== Mus musculus Reg3b (Regenerating islet-derived protein 3-beta) ==

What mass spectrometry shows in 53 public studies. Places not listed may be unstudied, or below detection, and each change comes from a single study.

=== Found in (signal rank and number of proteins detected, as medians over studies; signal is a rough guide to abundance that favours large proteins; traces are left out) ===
- cecal contents (microbial community with Mus musculus): no. 1 of 1800 (1 study)
- intestinal epithelial cells: no. 94 of 7300 (1 study)
- feces: no. 51 of 990 (1 study)
- feces (microbial community with Mus musculus): no. 50 of 310 (3 studies, 32 to 73)
- colon contents: no. 15 of 21 (1 study)
- urine: no. 170 of 1300 (2 studies, 44 to 300)
- jejunum: no. 420 of 5400 (3 studies, 390 to 1300)
- ileum (Mus musculus with Schistosoma mansoni): no. 220 of 1100 (1 study)
- small intestine epithelium: no. 470 of 4200 (2 studies, 310 to 620)
- blood serum: no. 270 of 840 (3 studies, 220 to 560)
- ileum: no. 580 of 3600 (2 studies, 180 to 970)
- pancreas: no. 900 of 7000 (3 studies, 120 to 1100)
- small intestine: no. 1000 of 6900 (1 study)
- blood plasma: no. 420 of 850 (5 studies, 220 to 740)
- cecum: no. 940 of 4200 (1 study)
- kidney (Mus musculus with Mouse kidney parvovirus): no. 780 of 2100 (1 study)
- colon: no. 1500 of 5700 (6 studies, 170 to 3200)
- bronchoalveolar lavage fluid: no. 1200 of 1900 (2 studies, 520 to 1900)
- colon (Mus musculus with Citrobacter rodentium): no. 2100 of 4700 (1 study)
- kidney: no. 2200 of 5200 (7 studies, 1300 to 3200)
- kidney tubules: no. 2600 of 6100 (2 studies, 1600 to 3500)
- proximal colon: no. 2900 of 5900 (1 study)
- colon epithelial cells: no. 3200 of 5400 (2 studies, 1700 to 4600)

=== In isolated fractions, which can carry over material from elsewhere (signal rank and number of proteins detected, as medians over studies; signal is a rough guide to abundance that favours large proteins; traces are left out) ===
- feces, extracellular proteins (Mus musculus with microbial community): no. 4 of 370 (1 study)

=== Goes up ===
- DSS colitis day 80 vs healthy — decellularized extracellular matrix of colon from mice — 6.7× (n=5)
- Citrobacter rodentium infection (14 days) vs uninfected, in epithelial Dhps-deleted mice — isolated colonic epithelial cells of mice — 2.4× (n=3)
- epithelial Dhps deletion vs floxed control, both infected with Citrobacter rodentium — isolated colonic epithelial cells of mice — 6.8× (n=3)
- hymeglusin vs untreated control — mouse small intestinal organoids grown in culture — 7.2× (n=3)
- differentiated enterocyte-like state (Wnt inhibition with IWP-2) vs crypt-like state (Wnt stimulation with CHIR99021) — culture medium of mini-gut organoids grown from mouse Lgr5+ intestinal stem cells — quantified only in differentiated (n=2)
- AEP knockout vs wild type — kidney lysosomal fractions of mice — quantified only in AEP knockout (n=3)
- sepsis-associated acute kidney injury vs sepsis without kidney injury, both 24 h after LPS — kidney of adult male C57BL/6 mice — 2.4× (n=6)
- ischemia-reperfusion injury vs sham, both on control diet — kidney of male mice — quantified only in IRI control diet (n=3)
- ischemia-reperfusion injury vs sham, both on methionine-deprived diet — kidney of male mice — quantified only in IRI Met-deprived (n=3)
- cerulein-induced acute pancreatitis vs sham — pancreas of mice — 2.4× (n=6)
- treated vs untreated — proximal colon of mice — 4.6× (n=8)
- proximal tubule megalin deletion vs Cre-negative control, before cardiac arrest and CPR — 24 h urine collections from adult LRP2(fl/fl);apoE-Cre mice — 69× (n=2)

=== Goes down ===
- H. pylori gavage (4 weeks) vs water gavage — serum of mice — 4.5× (n=6)

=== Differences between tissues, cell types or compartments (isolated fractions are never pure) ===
- distal vs proximal colon epithelium — Mus musculus — quantified only in proximal colon (n=4)
- Lgr5-high cells vs Lgr5-low cells — Mus musculus — 2.4× lower (n=12)
- epithelial cell-enriched fraction vs whole jejunum tissue — Mus musculus — 1.9× higher (n=9)